Drosophila melanogaster Cpsf5 (Cleavage and polyadenylation specificity factor subunit 5)

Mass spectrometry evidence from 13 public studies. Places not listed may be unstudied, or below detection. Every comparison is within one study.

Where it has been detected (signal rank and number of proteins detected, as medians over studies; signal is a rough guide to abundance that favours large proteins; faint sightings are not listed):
• S2 cells (Drosophila melanogaster with Cricket paralysis virus): no. 640 of 1400 (1 study)
• S2 cells: no. 690 of 1400 (1 study)
• head: no. 1400 of 5100 (2 studies, 1200 to 1600)
• embryo: no. 1000 of 1600 (1 study)
• testis: no. 2400 of 5700 (1 study)
• larva: no. 3000 of 5100 (2 studies, 2500 to 3400)
• prepupa: no. 4600 of 6900 (1 study)

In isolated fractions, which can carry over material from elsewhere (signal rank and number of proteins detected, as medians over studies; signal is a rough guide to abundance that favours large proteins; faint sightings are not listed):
• L2-4 cells, final pellet: no. 450 of 3300 (1 study)
• L2-4 cells, chromatin: no. 520 of 3400 (1 study)
• Kc167 cells, nucleus: no. 760 of 3600 (1 study)
• L2-4 cells, soluble nuclear extract: no. 920 of 3800 (1 study)

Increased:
• dissected guts of adult female Drosophila melanogaster; P. entomophila infection (16 h) vs uninfected: 2.8x (n=5)

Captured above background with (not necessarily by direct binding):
• anti-GFP pull-downs from ovaries of transgenic Drosophila melanogaster flies; Hrp48-GFP pull-down vs GFP alone: 22x (n=3)
• oligo-dT polyA+ RNA pull-downs from Drosophila S2 cells; UV crosslinked vs non-crosslinked: 7.5x (n=3)
• nucleic acid affinity pull-downs from lysates of Drosophila melanogaster S2 cells; poly(I:C) vs poly(C): 3x (n=4)